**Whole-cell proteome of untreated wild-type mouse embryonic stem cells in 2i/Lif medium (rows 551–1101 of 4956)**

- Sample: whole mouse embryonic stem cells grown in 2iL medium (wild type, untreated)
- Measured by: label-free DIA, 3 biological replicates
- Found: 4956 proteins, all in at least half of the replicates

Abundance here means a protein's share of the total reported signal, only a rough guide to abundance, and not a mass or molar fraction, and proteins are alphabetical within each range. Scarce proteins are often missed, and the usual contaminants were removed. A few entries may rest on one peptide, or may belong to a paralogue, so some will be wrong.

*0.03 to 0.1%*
- Acsf2 – Medium-chain acyl-CoA ligase ACSF2, mitochondrial
- Actn1 – Alpha-actinin-1
- Arpc3 – Actin-related protein 2/3 complex subunit 3
- Chchd2 – Coiled-coil-helix-coiled-coil-helix domain-containing protein 2
- Ddost – Dolichyl-diphosphooligosaccharide--protein glycosyltransferase 48 kDa subunit
- Ddx46 – Probable ATP-dependent RNA helicase DDX46
- Galk1 – Galactokinase
- Heatr1 – HEAT repeat-containing protein 1
- Lig1 – DNA ligase 1
- Lire1 – LINE-1 retrotransposable element ORF1 protein
- Lonp1 – Lon protease homolog, mitochondrial
- Oat – Ornithine aminotransferase, mitochondrial
- Pdlim1 – PDZ and LIM domain protein 1
- Pelp1 – Proline-, glutamic acid- and leucine-rich protein 1
- Prrc2c – Protein PRRC2C
- Rps5 – Small ribosomal subunit protein uS7
- Sdhb – Succinate dehydrogenase [ubiquinone] iron-sulfur subunit, mitochondrial
- Smc4 – Structural maintenance of chromosomes protein 4
- Snrpb2 – U2 small nuclear ribonucleoprotein B''
- Tomm40 – Mitochondrial import receptor subunit TOM40 homolog
- Wdr18 – WD repeat-containing protein 18

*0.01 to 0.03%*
- Aamp – Angio-associated migratory cell protein
- Aarsd1 – Alanyl-tRNA editing protein Aarsd1
- Abcf1 – ATP-binding cassette sub-family F member 1
- Acaa1a – 3-ketoacyl-CoA thiolase A, peroxisomal
- Acaa2 – 3-ketoacyl-CoA thiolase, mitochondrial
- Acin1 – Apoptotic chromatin condensation inducer in the nucleus
- Aco2 – Aconitate hydratase, mitochondrial
- Acot7 – Cytosolic acyl coenzyme A thioester hydrolase
- Acot9 – Acyl-coenzyme A thioesterase 9, mitochondrial
- Acp6 – Lysophosphatidic acid phosphatase type 6
- Actl6a – Actin-like protein 6A
- Actr10 – Actin-related protein 10
- Actr2 – Actin-related protein 2
- Actr3 – Actin-related protein 3
- Adh5 – Alcohol dehydrogenase class-3
- Ahnak – AHNAK nucleoprotein
- Ahsa1 – Activator of 90 kDa heat shock protein ATPase homolog 1
- Aimp1 – Aminoacyl tRNA synthase complex-interacting multifunctional protein 1
- Ak1 – Adenylate kinase isoenzyme 1
- Ak2 – Adenylate kinase 2, mitochondrial
- Akr1a1 – Aldo-keto reductase family 1 member A1
- Alad – Delta-aminolevulinic acid dehydratase
- Aldh9a1 – 4-trimethylaminobutyraldehyde dehydrogenase
- Alpl – Alkaline phosphatase, tissue-nonspecific isozyme
- Ankrd17 – Ankyrin repeat domain-containing protein 17
- Anln – Anillin
- Anp32e – Acidic leucine-rich nuclear phosphoprotein 32 family member E
- Anxa2 – Annexin A2
- Anxa7 – Annexin A7
- Ap1g1 – AP-1 complex subunit gamma-1
- Ap2a1 – AP-2 complex subunit alpha-1
- Ap2m1 – AP-2 complex subunit mu
- Ap3b1 – AP-3 complex subunit beta-1
- Apobec3 – DNA dC->dU-editing enzyme APOBEC-3
- Arcn1 – Coatomer subunit delta
- Arl2 – ADP-ribosylation factor-like protein 2
- Arl8b – ADP-ribosylation factor-like protein 8B
- Ash2l – Set1/Ash2 histone methyltransferase complex subunit ASH2
- Atp2a2 – Sarcoplasmic/endoplasmic reticulum calcium ATPase 2
- Atp5f1d – ATP synthase F(1) complex subunit delta, mitochondrial
- Atp5mk – ATP synthase F(0) complex subunit k, mitochondrial
- Atp5pb – ATP synthase peripheral stalk subunit b, mitochondrial
- Atp6v1a – V-type proton ATPase catalytic subunit A
- Atp6v1b2 – V-type proton ATPase subunit B, brain isoform
- Atp6v1e1 – V-type proton ATPase subunit E 1
- Atp6v1g1 – V-type proton ATPase subunit G 1
- Atxn10 – Ataxin-10
- Atxn2l – Ataxin-2-like protein
- Bag6 – Large proline-rich protein BAG6
- Baz1b – Tyrosine-protein kinase BAZ1B
- Bcat2 – Branched-chain-amino-acid aminotransferase, mitochondrial
- Bdh1 – D-beta-hydroxybutyrate dehydrogenase, mitochondrial
- Bhmt – Betaine--homocysteine S-methyltransferase 1
- Bola1 – BolA-like protein 1
- Bpnt1 – 3'(2'),5'-bisphosphate nucleotidase 1
- Brd2 – Bromodomain-containing protein 2
- Brd4 – Bromodomain-containing protein 4
- Btf3 – Transcription factor BTF3
- Bysl – Bystin
- Bzw2 – eIF5-mimic protein 1
- Cand2 – Cullin-associated NEDD8-dissociated protein 2
- Cap1 – Adenylyl cyclase-associated protein 1
- Capzb – F-actin-capping protein subunit beta
- Carhsp1 – Calcium-regulated heat stable protein 1
- Casp3 – Caspase-3
- Ccdc43 – Coiled-coil domain-containing protein 43
- Cct6b – T-complex protein 1 subunit zeta-2
- Cdc34 – Ubiquitin-conjugating enzyme E2 R1
- Cdc37 – Hsp90 co-chaperone Cdc37
- Cdc42 – Cell division control protein 42 homolog
- Cdc5l – Cell division cycle 5-like protein
- Cdk9 – Cyclin-dependent kinase 9
- Cdv3 – Protein CDV3
- Cfl2 – Cofilin-2
- Cggbp1 – CGG triplet repeat-binding protein 1
- Chd4 – Chromodomain-helicase-DNA-binding protein 4
- Cherp – Calcium homeostasis endoplasmic reticulum protein
- Ckmt1 – Creatine kinase U-type, mitochondrial
- Clic1 – Chloride intracellular channel protein 1
- Clptm1 – Putative lipid scramblase CLPTM1
- Cluh – Clustered mitochondria protein homolog
- Cnbp – CCHC-type zinc finger nucleic acid binding protein
- Cnot1 – CCR4-NOT transcription complex subunit 1
- Cnot10 – CCR4-NOT transcription complex subunit 10
- Colgalt1 – Procollagen galactosyltransferase 1
- Copb1 – Coatomer subunit beta
- Copb2 – Coatomer subunit beta'
- Copg1 – Coatomer subunit gamma-1
- Cops2 – COP9 signalosome complex subunit 2
- Cops3 – COP9 signalosome complex subunit 3
- Cops4 – COP9 signalosome complex subunit 4
- Cops5 – COP9 signalosome complex subunit 5
- Cox6b1 – Cytochrome c oxidase subunit 6B1
- Cox7c – Cytochrome c oxidase subunit 7C, mitochondrial
- Cpsf6 – Cleavage and polyadenylation specificity factor subunit 6
- Cpsf7 – Cleavage and polyadenylation specificity factor subunit 7
- Crebrf – CREB3 regulatory factor
- Cstb – Cystatin-B
- Ctbp2 – C-terminal-binding protein 2
- Ctnna1 – Catenin alpha-1
- Ctnnb1 – Catenin beta-1
- Ctnnbl1 – Beta-catenin-like protein 1
- Ctnnd1 – Catenin delta-1
- Cul2 – Cullin-2
- Cul4b – Cullin-4B
- Cyb5r3 – NADH-cytochrome b5 reductase 3
- Cycs – Cytochrome c, somatic
- Cyfip1 – Cytoplasmic FMR1-interacting protein 1
- Cyrib – CYFIP-related Rac1 interactor B
- Dad1 – Dolichyl-diphosphooligosaccharide--protein glycosyltransferase subunit DAD1
- Dbnl – Drebrin-like protein
- Dcps – m7GpppX diphosphatase
- Ddx1 – ATP-dependent RNA helicase DDX1
- Ddx10 – Probable ATP-dependent RNA helicase DDX10
- Ddx18 – ATP-dependent RNA helicase DDX18
- Ddx19a – ATP-dependent RNA helicase DDX19A
- Ddx20 – Probable ATP-dependent RNA helicase DDX20
- Ddx23 – Probable ATP-dependent RNA helicase DDX23
- Ddx27 – Probable ATP-dependent RNA helicase DDX27
- Ddx42 – ATP-dependent RNA helicase DDX42
- Ddx47 – Probable ATP-dependent RNA helicase DDX47
- Ddx54 – ATP-dependent RNA helicase DDX54
- Dhx37 – DEAH (Asp-Glu-Ala-His) box polypeptide 37
- Dis3 – Exosome complex exonuclease RRP44
- Dkc1 – H/ACA ribonucleoprotein complex subunit DKC1
- Dlg1 – Disks large homolog 1
- Dlgap5 – Disks large-associated protein 5
- Dnaja1 – DnaJ homolog subfamily A member 1
- Dnaja2 – DnaJ homolog subfamily A member 2
- Dnajb1 – DnaJ homolog subfamily B member 1
- Dnajb11 – DnaJ homolog subfamily B member 11
- Dnajb6 – DnaJ homolog subfamily B member 6
- Dnajc2 – DnaJ homolog subfamily C member 2
- Dnm1l – Dynamin-1-like protein
- Dnm2 – Dynamin-2
- Dock1 – Dedicator of cytokinesis protein 1
- Dpp3 – Dipeptidyl peptidase 3
- Drap1 – Dr1-associated corepressor
- Drg1 – Developmentally-regulated GTP-binding protein 1
- Drg2 – Developmentally-regulated GTP-binding protein 2
- Dsp – Desmoplakin
- Dync1i2 – Cytoplasmic dynein 1 intermediate chain 2
- Dync1li1 – Cytoplasmic dynein 1 light intermediate chain 1
- Dynll1/Dynll2 – Dynein light chain 1, cytoplasmic
- Eci2 – Enoyl-CoA delta isomerase 2
- Edc4 – Enhancer of mRNA-decapping protein 4
- Ehd1 – EH domain-containing protein 1
- Eif1 – Eukaryotic translation initiation factor 1
- Eif1a – Eukaryotic translation initiation factor 1A
- Eif2b3 – Translation initiation factor eIF2B subunit gamma
- Eif2b4 – Translation initiation factor eIF2B subunit delta
- Eif2d – Eukaryotic translation initiation factor 2D
- Eif2s3x – Eukaryotic translation initiation factor 2 subunit 3, X-linked
- Eif3h – Eukaryotic translation initiation factor 3 subunit H
- Eif3l – Eukaryotic translation initiation factor 3 subunit L
- Eif3m – Eukaryotic translation initiation factor 3 subunit M
- Eif4a2 – Eukaryotic initiation factor 4A-II
- Eif4e – Eukaryotic translation initiation factor 4E
- Eif4g2 – Eukaryotic translation initiation factor 4 gamma 2
- Eif4h – Eukaryotic translation initiation factor 4H
- Eif5 – Eukaryotic translation initiation factor 5
- Elp1 – Elongator complex protein 1
- Elp3 – Elongator complex protein 3
- Enah – Protein enabled homolog
- Enoph1 – Enolase-phosphatase E1
- Eps8 – Epidermal growth factor receptor kinase substrate 8
- Esrrb – Steroid hormone receptor ERR2
- Etf1 – Eukaryotic peptide chain release factor subunit 1
- Etfa – Electron transfer flavoprotein subunit alpha, mitochondrial
- Fabp5 – Fatty acid-binding protein 5
- Farsa – Phenylalanine--tRNA ligase alpha subunit
- Fbxo22 – F-box only protein 22
- Fdps – Farnesyl pyrophosphate synthase
- Fhl3 – Four and a half LIM domains protein 3
- Fkbp1a – Peptidyl-prolyl cis-trans isomerase FKBP1A
- Fkbp2 – Peptidyl-prolyl cis-trans isomerase FKBP2
- Fkbp5 – Peptidyl-prolyl cis-trans isomerase FKBP5
- Fnta – Protein farnesyltransferase/geranylgeranyltransferase type-1 subunit alpha
- Frg1 – Protein FRG1
- Ftsj3 – pre-rRNA 2'-O-ribose RNA methyltransferase FTSJ3
- Fxr2 – RNA-binding protein FXR2
- G3bp2 – Ras GTPase-activating protein-binding protein 2
- Galnt2 – Polypeptide N-acetylgalactosaminyltransferase 2
- Gar1 – H/ACA ribonucleoprotein complex subunit 1
- Gatad2a – Transcriptional repressor p66 alpha
- Gcn1 – Stalled ribosome sensor GCN1
- Gemin5 – Gem-associated protein 5
- Gfm1 – Elongation factor G, mitochondrial
- Gga2 – ADP-ribosylation factor-binding protein GGA2
- Glyr1 – Cytokine-like nuclear factor N-PAC
- Gna13 – Guanine nucleotide-binding protein subunit alpha-13
- Gnb2 – Guanine nucleotide-binding protein G(I)/G(S)/G(T) subunit beta-2
- Gpd2 – Glycerol-3-phosphate dehydrogenase, mitochondrial
- Gps1 – COP9 signalosome complex subunit 1
- Gpx1 – Glutathione peroxidase 1
- Gspt1 – Eukaryotic peptide chain release factor GTP-binding subunit ERF3A
- Gstm1 – Glutathione S-transferase Mu 1
- Gstp1 – Glutathione S-transferase P 1
- Gtse1 – G2 and S phase-expressed protein 1
- Hadhb – Trifunctional enzyme subunit beta, mitochondrial
- Hars1 – Histidine--tRNA ligase, cytoplasmic
- Hdgf – Hepatoma-derived growth factor
- Heatr3 – HEAT repeat-containing protein 3
- Hmgcs1 – Hydroxymethylglutaryl-CoA synthase, cytoplasmic
- Hnrnpa0 – Heterogeneous nuclear ribonucleoprotein A0
- Hnrnpul1 – Heterogeneous nuclear ribonucleoprotein U-like protein 1
- Hnrnpul2 – Heterogeneous nuclear ribonucleoprotein U-like protein 2
- Hprt1 – Hypoxanthine-guanine phosphoribosyltransferase
- Hsd17b10 – 3-hydroxyacyl-CoA dehydrogenase type-2
- Hsd17b12 – Very-long-chain 3-oxoacyl-CoA reductase
- Hsd17b4 – Peroxisomal multifunctional enzyme type 2
- Hspb8 – Heat shock protein beta-8
- Hspbap1 – HSPB1-associated protein 1
- Hspbp1 – Hsp70-binding protein 1
- Hsph1 – Heat shock protein 105 kDa
- Hyou1 – Hypoxia up-regulated protein 1
- Ide – Insulin-degrading enzyme
- Idh3g – Isocitrate dehydrogenase [NAD] subunit gamma 1, mitochondrial
- Ik – Protein Red
- Ilf3 – Interleukin enhancer-binding factor 3
- Immt – MICOS complex subunit Mic60
- Impact – Protein IMPACT
- Ipo4 – Importin-4
- Irf2bpl – Probable E3 ubiquitin-protein ligase IRF2BPL
- Itpk1 – Inositol-tetrakisphosphate 1-kinase
- Khdrbs1 – KH domain-containing, RNA-binding, signal transduction-associated protein 1
- Kif11 – Kinesin-like protein KIF11
- Kif2c – Kinesin-like protein KIF2C
- Kmt2d – Histone-lysine N-methyltransferase 2D
- Kpna4 – Importin subunit alpha-3
- Kpna6 – Importin subunit alpha-7
- Kras – GTPase KRas
- Lamp1 – Lysosome-associated membrane glycoprotein 1
- Larp1 – La-related protein 1
- Larp7 – La-related protein 7
- Lasp1 – LIM and SH3 domain protein 1
- Lbr – Delta(14)-sterol reductase LBR
- Leo1 – RNA polymerase-associated protein LEO1
- Lman1 – Protein ERGIC-53
- Lmo7 – LIM domain only 7
- Lrpprc – Leucine-rich PPR motif-containing protein, mitochondrial
- Lrrc40 – Leucine-rich repeat-containing protein 40
- Lrrc47 – Leucine-rich repeat-containing protein 47
- Lsm4 – U6 snRNA-associated Sm-like protein LSm4
- Lsm8 – U6 snRNA-associated Sm-like protein LSm8
- Ltv1 – Protein LTV1 homolog
- Luc7l – Putative RNA-binding protein Luc7-like 1
- Macf1 – Microtubule-actin cross-linking factor 1, isoforms 1/2/3/4
- Mad2l1 – Mitotic spindle assembly checkpoint protein MAD2A
- Map1s – Microtubule-associated protein 1S
- Map2k1 – Dual specificity mitogen-activated protein kinase kinase 1
- Mapk1 – Mitogen-activated protein kinase 1
- Mapre1 – Microtubule-associated protein RP/EB family member 1
- Mat2b – Methionine adenosyltransferase 2 subunit beta
- Mcmbp – Mini-chromosome maintenance complex-binding protein
- Metap1 – Methionine aminopeptidase 1
- Mipep – Mitochondrial intermediate peptidase
- Mms19 – MMS19 nucleotide excision repair protein homolog
- Mpdu1 – Mannose-P-dolichol utilization defect 1 protein
- Mrpl21 – Large ribosomal subunit protein bL21m
- Mrpl43 – Large ribosomal subunit protein mL43
- Mrps2 – Small ribosomal subunit protein uS2m
- Mrps34 – Small ribosomal subunit protein mS34
- Mrto4 – mRNA turnover protein 4 homolog
- Msto1 – Protein misato homolog 1
- Mta2 – Metastasis-associated protein MTA2
- Mtap – S-methyl-5'-thioadenosine phosphorylase
- Mtdh – Protein LYRIC
- Mtf2 – Metal-response element-binding transcription factor 2
- Mthfd1l – Monofunctional C1-tetrahydrofolate synthase, mitochondrial
- Mthfd2 – Bifunctional methylenetetrahydrofolate dehydrogenase/cyclohydrolase, mitochondrial
- Mtrex – Exosome RNA helicase MTR4
- Myadm – Myeloid-associated differentiation marker
- Myef2 – Myelin expression factor 2
- Myh10 – Myosin-10
- Myl12b – Myosin regulatory light chain 12B
- Myl6 – Myosin light polypeptide 6
- Naa15 – N-alpha-acetyltransferase 15, NatA auxiliary subunit
- Naa25 – N-alpha-acetyltransferase 25, NatB auxiliary subunit
- Naa50 – N-alpha-acetyltransferase 50
- Naca – Nascent polypeptide-associated complex subunit alpha, muscle-specific form
- Nacc1 – Nucleus accumbens-associated protein 1
- Nat10 – RNA cytidine acetyltransferase
- Ncapg – Non-SMC condensin I complex, subunit G
- Ncln – BOS complex subunit NCLN
- Ndufs1 – NADH-ubiquinone oxidoreductase 75 kDa subunit, mitochondrial
- Ndufs2 – NADH dehydrogenase [ubiquinone] iron-sulfur protein 2, mitochondrial
- Nedd8 – Ubiquitin-like protein NEDD8
- Nfu1 – NFU1 iron-sulfur cluster scaffold homolog, mitochondrial
- Nherf1 – Na(+)/H(+) exchange regulatory cofactor NHE-RF1
- Nif3l1 – NIF3-like protein 1
- Nip7 – 60S ribosome subunit biogenesis protein NIP7 homolog
- Nle1 – Notchless protein homolog 1
- Nme2 – Nucleoside diphosphate kinase B
- Nmral1 – NmrA-like family domain-containing protein 1
- Nmt1 – Glycylpeptide N-tetradecanoyltransferase 1
- Nob1 – RNA-binding protein NOB1
- Noc2l – Nucleolar complex protein 2 homolog
- Noc4l – Nucleolar complex protein 4 homolog
- Nol6 – Nucleolar protein 6
- Nol9 – Polynucleotide 5'-hydroxyl-kinase NOL9
- Nomo1 – BOS complex subunit NOMO1
- Nop53 – Ribosome biogenesis protein NOP53
- Nop58 – Nucleolar protein 58
- Nsa2 – Ribosome biogenesis protein NSA2 homolog
- Nudcd2 – NudC domain-containing protein 2
- Nudcd3 – NudC domain-containing protein 3
- Nudt5 – ADP-sugar pyrophosphatase
- Nup107 – Nuclear pore complex protein Nup107
- Nup133 – Nuclear pore complex protein Nup133
- Nup160 – Nuclear pore complex protein Nup160
- Nup43 – Nucleoporin Nup43
- Nup50 – Nuclear pore complex protein Nup50
- Nup88 – Nuclear pore complex protein Nup88
- Nup93 – Nuclear pore complex protein Nup93
- Nup98 – Nuclear pore complex protein Nup98-Nup96
- Nvl – Nuclear valosin-containing protein-like
- Ogt – UDP-N-acetylglucosamine--peptide N-acetylglucosaminyltransferase 110 kDa subunit
- Opa1 – Dynamin-like GTPase OPA1, mitochondrial
- Otub1 – Ubiquitin thioesterase OTUB1
- Otud4 – OTU domain-containing protein 4
- Paf1 – RNA polymerase II-associated factor 1 homolog
- Pak2 – Serine/threonine-protein kinase PAK 2
- Parp1 – Poly [ADP-ribose] polymerase 1
- Pawr – PRKC apoptosis WT1 regulator protein
- Pbk – Lymphokine-activated killer T-cell-originated protein kinase
- Pck2 – Phosphoenolpyruvate carboxykinase [GTP], mitochondrial
- Pdcd10 – Programmed cell death protein 10
- Pdcd11 – Protein RRP5 homolog
- Pdcd2 – Programmed cell death protein 2
- Pdcl3 – Phosducin-like protein 3
- Pdha1 – Pyruvate dehydrogenase E1 component subunit alpha, somatic form, mitochondrial
- Pdxdc1 – Pyridoxal-dependent decarboxylase domain-containing protein 1
- Pfdn1 – Prefoldin subunit 1
- Pfdn2 – Prefoldin subunit 2
- Pfkp – ATP-dependent 6-phosphofructokinase, platelet type
- Pgp – Glycerol-3-phosphate phosphatase
- Plaa – Phospholipase A-2-activating protein
- Plekhf2 – Pleckstrin homology domain-containing family F member 2
- Pmpca – Mitochondrial-processing peptidase subunit alpha
- Pnp – Purine nucleoside phosphorylase
- Polr1b – DNA-directed RNA polymerase I subunit RPA2
- Polr1c – DNA-directed RNA polymerases I and III subunit RPAC1
- Polr1g – DNA-directed RNA polymerase I subunit RPA34
- Pop1 – Processing of 1, ribonuclease P/MRP family, (S. cerevisiae)
- Por – NADPH--cytochrome P450 reductase
- Ppat – Amidophosphoribosyltransferase
- Ppil1 – Peptidyl-prolyl cis-trans isomerase-like 1
- Ppm1a – Protein phosphatase 1A
- Ppm1g – Protein phosphatase 1G
- Ppp1cb – Serine/threonine-protein phosphatase PP1-beta catalytic subunit
- Ppp1cc – Serine/threonine-protein phosphatase PP1-gamma catalytic subunit
- Ppp1r12a – Protein phosphatase 1 regulatory subunit 12A
- Ppp1r7 – Protein phosphatase 1 regulatory subunit 7
- Ppp2r2a – Serine/threonine-protein phosphatase 2A 55 kDa regulatory subunit B alpha isoform
- Prep – Prolyl endopeptidase
- Prpf19 – Pre-mRNA-processing factor 19
- Prpf3 – U4/U6 small nuclear ribonucleoprotein Prp3
- Prpf4 – U4/U6 small nuclear ribonucleoprotein Prp4
- Prpf40a – Pre-mRNA-processing factor 40 homolog A
- Prpf6 – Pre-mRNA-processing factor 6
- Prpf8 – Pre-mRNA-processing-splicing factor 8
- Prps2 – Ribose-phosphate pyrophosphokinase 2
- Prrc2b – Protein PRRC2B
- Prune1 – Exopolyphosphatase PRUNE1
- Psma2 – Proteasome subunit alpha type-2
- Psmb3 – Proteasome subunit beta type-3
- Psmb5 – Proteasome subunit beta type-5
- Psmc5 – 26S proteasome regulatory subunit 8
- Psmd4 – 26S proteasome non-ATPase regulatory subunit 4
- Psmd5 – 26S proteasome non-ATPase regulatory subunit 5
- Psme3 – Proteasome activator complex subunit 3
- Psrc1 – Proline/serine-rich coiled-coil protein 1
- Ptges3 – Prostaglandin E synthase 3
- Ptma – Prothymosin alpha
- Puf60 – Poly(U)-binding-splicing factor PUF60
- Pum1 – Pumilio homolog 1
- Pus7 – Pseudouridylate synthase 7 homolog
- Qdpr – Dihydropteridine reductase
- Qki – KH domain-containing RNA-binding protein QKI
- Rab14 – Ras-related protein Rab-14
- Rab18 – Ras-related protein Rab-18
- Rab35 – Ras-related protein Rab-35
- Rab5a – Ras-related protein Rab-5A
- Rab6a – Ras-related protein Rab-6A
- Rabif – Guanine nucleotide exchange factor MSS4
- Rad23b – UV excision repair protein RAD23 homolog B
- Rala – Ras-related protein Ral-A
- Raly – RNA-binding protein Raly
- Ranbp2 – E3 SUMO-protein ligase RanBP2
- Raver1 – Ribonucleoprotein PTB-binding 1
- Rbm39 – RNA-binding protein 39
- Rbm8a – RNA-binding protein 8A
- Rbmxl2
- Rbpms – RNA-binding protein with multiple splicing
- Rcc1 – Regulator of chromosome condensation
- Rfc2 – Replication factor C subunit 2
- Rfc3 – Replication factor C subunit 3
- Rfc5 – Replication factor C subunit 5
- Rnf213 – E3 ubiquitin-protein ligase RNF213
- Rnh1 – Ribonuclease inhibitor
- Rnps1 – RNA-binding protein with serine-rich domain 1
- Rpa1 – Replication protein A 70 kDa DNA-binding subunit
- Rpa2 – Replication protein A 32 kDa subunit
- Rpl22l1 – Ribosomal protein eL22-like 1
- Rpl39 – Large ribosomal subunit protein eL39
- Rpl7l1 – Large ribosomal subunit protein uL30-like 1
- Rpn2 – Dolichyl-diphosphooligosaccharide--protein glycosyltransferase subunit 2
- Rps27l – Small ribosomal subunit protein eS27-like
- Rps7 – Small ribosomal subunit protein eS7
- Rrm1 – Ribonucleoside-diphosphate reductase large subunit
- Rrp12 – RRP12-like protein
- Rrp1b – Ribosomal RNA processing protein 1 homolog B
- Rrp9 – U3 small nucleolar RNA-interacting protein 2
- Rrs1 – Ribosome biogenesis regulatory protein homolog
- Rsl1d1 – Ribosomal L1 domain-containing protein 1
- Rtcb – RNA-splicing ligase RtcB homolog
- Rtf1 – RNA polymerase-associated protein RTF1 homolog
- RTRAF – RNA transcription, translation and transport factor protein
- Safb – Scaffold attachment factor B1
- Samm50 – Sorting and assembly machinery component 50 homolog
- Sap30bp – SAP30-binding protein
- Sar1b – Small COPII coat GTPase SAR1B
- Sart1 – U4/U6.U5 tri-snRNP-associated protein 1
- Sbds – Ribosome maturation protein SBDS
- Scp2 – Sterol carrier protein 2
- Sdha – Succinate dehydrogenase [ubiquinone] flavoprotein subunit, mitochondrial
- Sec31a – Protein transport protein Sec31A
- Sec61a1 – Protein transport protein Sec61 subunit alpha isoform 1
- Senp3 – Sentrin-specific protease 3
- Senp6 – Sentrin-specific protease 6
- Septin11 – Septin-11
- Septin7 – Septin-7
- Sf1 – Splicing factor 1
- Sf3a1 – Splicing factor 3A subunit 1
- Sh3bgrl3 – SH3 domain-binding glutamic acid-rich-like protein 3
- Slc25a11 – Mitochondrial 2-oxoglutarate/malate carrier protein
- Slc25a3 – Solute carrier family 25 member 3
- Slc2a1 – Solute carrier family 2, facilitated glucose transporter member 1
- Slc3a2 – Amino acid transporter heavy chain SLC3A2
- Smarcb1 – SWI/SNF-related matrix-associated actin-dependent regulator of chromatin subfamily B member 1
- Smarcc1 – SWI/SNF complex subunit SMARCC1
- Smc2 – Structural maintenance of chromosomes protein 2
- Smc3 – Structural maintenance of chromosomes protein 3
- Smtnl2 – Smoothelin-like protein 2
- Smu1 – WD40 repeat-containing protein SMU1
- Snrnp200 – U5 small nuclear ribonucleoprotein 200 kDa helicase
- Snrnp40 – U5 small nuclear ribonucleoprotein 40 kDa protein
- Snrpa – U1 small nuclear ribonucleoprotein A
- Snrpd1 – Small nuclear ribonucleoprotein Sm D1
- Snrpf – Small nuclear ribonucleoprotein F
- Snw1 – SNW domain-containing protein 1
- Snx5 – Sorting nexin-5
- Sod1 – Superoxide dismutase [Cu-Zn]
- Sod2 – Superoxide dismutase [Mn], mitochondrial
- Spr – Sepiapterin reductase
- Sptan1 – Spectrin alpha chain, non-erythrocytic 1
- Sptbn1 – Spectrin beta chain, non-erythrocytic 1
- Srsf9 – Serine/arginine-rich splicing factor 9
- Stmn1 – Stathmin
- Stoml2 – Stomatin-like protein 2, mitochondrial
- Suclg1 – Succinate--CoA ligase [ADP/GDP-forming] subunit alpha, mitochondrial
- Sugt1 – Protein SGT1 homolog
- Supt5h – Transcription elongation factor SPT5
- Supt6h – Transcription elongation factor SPT6
- Suz12 – Polycomb protein Suz12
- Taf7 – Transcription initiation factor TFIID subunit 7
- Tbca – Tubulin-specific chaperone A
- Tbcb – Tubulin-folding cofactor B
- Tcerg1 – Transcription elongation regulator 1
- Tdrp – Testis development-related protein
- Tecr – Very-long-chain enoyl-CoA reductase
- Tex10 – Testis-expressed protein 10
- Thoc1 – THO complex subunit 1
- Thop1 – Thimet oligopeptidase
- Thumpd1 – THUMP domain-containing protein 1
- Timm50 – Mitochondrial import inner membrane translocase subunit TIM50
- Tjp2 – Tight junction protein 2
- Tln1 – Talin-1
- Tm9sf3 – Transmembrane 9 superfamily member 3
- Tmed9 – Transmembrane emp24 domain-containing protein 9
- Tmem33 – Transmembrane protein 33
- Tomm34 – Mitochondrial import receptor subunit TOM34
- Top1 – DNA topoisomerase 1
- Top2a – DNA topoisomerase 2-alpha
- Tpd52l2 – Tumor protein D54
- Tpp2 – Tripeptidyl-peptidase 2
- Tpr – Nucleoprotein TPR
- Tpt1 – Translationally-controlled tumor protein
- Trim24 – Transcription intermediary factor 1-alpha
- Trim25 – E3 ubiquitin/ISG15 ligase TRIM25
- Trmt1 – tRNA (guanine(26)-N(2))-dimethyltransferase
- Tsr1 – Pre-rRNA-processing protein TSR1 homolog
- Txnl1 – Thioredoxin-like protein 1
- Txnrd1 – Thioredoxin reductase 1, cytoplasmic
- Tyms – Thymidylate synthase
- U2surp – U2 snRNP-associated SURP motif-containing protein
- Ube2a – Ubiquitin-conjugating enzyme E2 A
- Ube2c – Ubiquitin-conjugating enzyme E2 C
- Ube2k – Ubiquitin-conjugating enzyme E2 K
- Ube2l3 – Ubiquitin-conjugating enzyme E2 L3
- Ube2m – NEDD8-conjugating enzyme Ubc12
- Ube2r2 – Ubiquitin-conjugating enzyme E2 R2
- Ube4b – Ubiquitin conjugation factor E4 B
- Ubfd1 – Ubiquitin domain-containing protein UBFD1
- Ubr4 – E3 ubiquitin-protein ligase UBR4
- Ubtf – Nucleolar transcription factor 1
- Ufd1 – Ubiquitin recognition factor in ER-associated degradation protein 1
- Uggt1 – UDP-glucose:glycoprotein glucosyltransferase 1
- Uqcrc2 – Cytochrome b-c1 complex subunit 2, mitochondrial
- Uqcrfs1 – Cytochrome b-c1 complex subunit Rieske, mitochondrial
- Uso1 – General vesicular transport factor p115
- Usp10 – Ubiquitin carboxyl-terminal hydrolase 10
- Usp14 – Ubiquitin carboxyl-terminal hydrolase 14
- Usp9x – Ubiquitin carboxyl-terminal hydrolase 9X
- Utp20 – Small subunit processome component 20 homolog
- Utp4 – U3 small nucleolar RNA-associated protein 4 homolog
- Vat1 – Synaptic vesicle membrane protein VAT-1 homolog
- Vcl – Vinculin
- Vps25 – Vacuolar protein-sorting-associated protein 25
- Vps26a – Vacuolar protein sorting-associated protein 26A
- Vps35 – Vacuolar protein sorting-associated protein 35
- Wbp2 – WW domain-binding protein 2
- Wdr3 – WD repeat-containing protein 3
- Wdr43 – WD repeat-containing protein 43
- Wnk1 – Serine/threonine-protein kinase WNK1
- Xrn2 – 5'-3' exoribonuclease 2
- Yes1 – Tyrosine-protein kinase Yes
- Znf219 – Zinc finger protein 219
- Zwint – Outer kinetochore KNL1 complex subunit ZWINT